CFDP1 – Craniofacial development protein 1, Gallus gallus

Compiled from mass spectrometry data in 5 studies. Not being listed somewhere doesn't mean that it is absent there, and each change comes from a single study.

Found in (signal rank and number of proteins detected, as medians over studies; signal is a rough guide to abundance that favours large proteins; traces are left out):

- chondrogenic micromass culture | no. 2200 of 5900 (1 study)
- DT40 cells | no. 2200 of 5100 (2 studies)
- midbrain | no. 3400 of 5800 (1 study)

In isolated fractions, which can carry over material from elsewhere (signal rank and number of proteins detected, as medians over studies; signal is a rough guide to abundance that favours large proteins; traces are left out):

- DT40 cells, chromatin | no. 1100 of 4200 (1 study)

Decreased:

- day 15 vs day 1 of chondrogenic culture [chondrogenic micromass cultures from chicken embryonic limb bud chondroprogenitor cells]: 2.7× (n=3)
- day 6 vs day 1 of chondrogenic culture [chondrogenic micromass cultures from chicken embryonic limb bud chondroprogenitor cells]: quantified only in Day 1 (n=3)

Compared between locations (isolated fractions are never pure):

- migrasomes (collagen) vs cell body [Gallus gallus embryo cells]: 1.7× lower (n=3)
- migrasomes (trypsin) vs cell body [Gallus gallus embryo cells]: 2× lower (n=2)